## Human blood plasma proteins immediately after sprint-interval exercise compared with before

Adults performed a single session of sprint-interval exercise, which consists of repeated short bouts of all-out effort separated by recovery. Blood plasma was sampled before the session and again immediately after it, and the two time points were compared by label-free proteomics. The study asked how exercise intensity shapes the circulating proteome and the signalling between organs that it may carry.

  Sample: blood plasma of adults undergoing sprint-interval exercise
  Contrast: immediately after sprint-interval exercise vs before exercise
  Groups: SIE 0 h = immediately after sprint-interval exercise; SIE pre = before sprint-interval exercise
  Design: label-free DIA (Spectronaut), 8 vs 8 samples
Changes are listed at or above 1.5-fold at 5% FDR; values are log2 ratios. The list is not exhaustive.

Of 503 proteins tested, 5 were higher and 1 lower in “SIE 0 h” than in “SIE pre”.

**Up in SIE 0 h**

| Gene name | Protein name | Log2 fold change | Consistent replicates |
| --- | --- | --- | --- |
| S100A8 | Protein S100-A8 | +1.8 | 8/8 |
| F8 | Coagulation factor VIII | +1.7 | 8/8 |
| S100A9 | Protein S100-A9 | +1.6 | 8/8 |
| THBS1 | Thrombospondin-1 | +1.4 | 8/8 |
| OIT3 | Oncoprotein-induced transcript 3 protein | +1.1 | 5/5 |

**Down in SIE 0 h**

| Gene | Protein | Log2 fold change | Consistent replicates |
| --- | --- | --- | --- |
| PEBP4 | Phosphatidylethanolamine-binding protein 4 | -0.6 | 8/8 |

The neutrophil alarmins S100A8 and S100A9 rise together, consistent with the mobilisation and activation of neutrophils by intense exercise. Coagulation factor VIII is also higher; it circulates bound to von Willebrand factor, which endothelial cells release under adrenergic stimulation. Thrombospondin-1 is stored in platelet alpha-granules, so its rise may partly reflect platelet activation, which can occur either during exercise or during blood handling.